Homo sapiens VIT Vitrin

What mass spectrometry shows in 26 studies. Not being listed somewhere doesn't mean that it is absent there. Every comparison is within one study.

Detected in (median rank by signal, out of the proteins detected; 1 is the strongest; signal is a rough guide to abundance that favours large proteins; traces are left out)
NP/inner annulus fibrosus | #120 of 990 (1 study)
nucleus pulposus | #110 of 830 (1 study)
cartilage | #96 of 620 (1 study)
inner annulus fibrosus | #120 of 970 (1 study)
outer annulus fibrosus | #250 of 1500 (1 study)
NT2-D1 cells | #580 of 4800 (1 study)
articular cartilage | #220 of 630 (3 studies, 110 to 810)
synovial membrane | #1200 of 7000 (1 study)
skin | #1500 of 5200 (3 studies, 1300 to 3200)
trigeminal ganglion | #1000 of 2300 (1 study)
amniotic fluid | #1100 of 1700 (2 studies, 1000 to 1100)
muscle-tendon tissue | #1500 of 3000 (1 study)
meninges | #1900 of 3100 (1 study)
skull | #2000 of 3300 (1 study)
anterior lens capsule | #2700 of 5500 (1 study)
cerebral organoids | #3100 of 6100 (1 study)
breast | #3600 of 7300 (1 study)
left atrium | #3600 of 5300 (1 study)
thoracic aorta | #4700 of 6800 (1 study)

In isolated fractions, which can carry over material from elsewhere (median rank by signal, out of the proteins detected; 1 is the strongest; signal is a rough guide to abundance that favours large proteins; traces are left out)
articular cartilage explants, culture medium | #110 of 460 (1 study)
SW1573 cells, culture medium | #210 of 970 (1 study)
ASC52telo cells, extracellular vesicles | #430 of 3700 (1 study)
stem cells from human exfoliated deciduous teeth, culture medium | #320 of 2100 (1 study)

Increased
culture medium of human articular cartilage explants | inflammatory cytokines (TNF-alpha, IL-6, sIL-6R) vs untreated | 2.9× (n=3, technical repeats)

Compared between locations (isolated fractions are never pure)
Homo sapiens | skull vs vertebra | 3.4× higher (n=15)

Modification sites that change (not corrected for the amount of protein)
T380 phosphorylation (Q6UXI7): human pluripotent stem cells differentiating into cerebral organoids | 4 days vs 0 min of differentiation | 4.2× lower (n=4)
T380 phosphorylation (Q6UXI7): human pluripotent stem cells differentiating into cerebral organoids | 8 days vs 0 min of differentiation | 7.6× lower (n=4)